Title: Francisella tularensis Large ribosomal subunit protein uL2 (rplB) [A0Q4I6]

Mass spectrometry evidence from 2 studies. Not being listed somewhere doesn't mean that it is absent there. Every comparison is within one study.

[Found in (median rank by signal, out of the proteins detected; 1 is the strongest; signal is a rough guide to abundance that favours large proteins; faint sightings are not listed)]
cultured cells: rank 34 of 1300 (1 study)

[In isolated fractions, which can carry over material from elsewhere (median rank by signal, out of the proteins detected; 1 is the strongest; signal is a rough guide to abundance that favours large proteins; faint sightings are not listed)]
cultured cells, membranes: rank 22 of 1100 (1 study)

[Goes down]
membrane-enriched fraction of Francisella tularensis subsp. novicida U112 cultures; lpxD1 null mutant vs wild type, both at 21 °C: 2x (n=3)
membrane-enriched fraction of Francisella tularensis subsp. novicida U112 cultures; lpxD1 null mutant vs wild type, both at 25 °C: 2.2x (n=3)